Title: PP_1289 – UPF0246 protein PP_1289, Pseudomonas putida

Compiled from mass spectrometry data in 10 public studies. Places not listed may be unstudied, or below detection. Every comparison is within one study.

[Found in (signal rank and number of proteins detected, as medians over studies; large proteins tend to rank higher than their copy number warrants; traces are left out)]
  cultured cells: no. 1200 of 2100 (10 studies, middle half 980 to 1300)

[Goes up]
  L-malate added to D-alanine vs D-alanine alone [engineered Pseudomonas putida KT2440 strain grown in M9 minimal medium]: 1.6-fold (n=3)
  50 uM PQQ vs DMSO, start-phase culture [Pseudomonas putida KT2440 cells]: 1.6-fold (n=4)
  gacA E197K and fabB L77P double mutant vs parental strain, both grown in 100 mM acetate [genome-reduced Pseudomonas putida KT2440 SEM1.4 cells grown on acetate minimal medium]: 1.5-fold (n=4)

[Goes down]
  p-coumarate added to D-alanine and L-malate vs D-alanine and L-malate alone [engineered Pseudomonas putida KT2440 strain grown in M9 minimal medium]: 1.6-fold (n=3)
  acetate vs glucose as carbon source [Pseudomonas putida KT2440 wild-type strain cultures]: 5.9-fold (n=3)
  48 h vs 8 h in tubes [Pseudomonas putida KT2440 engineered strain 2595]: 1.9-fold (n=3)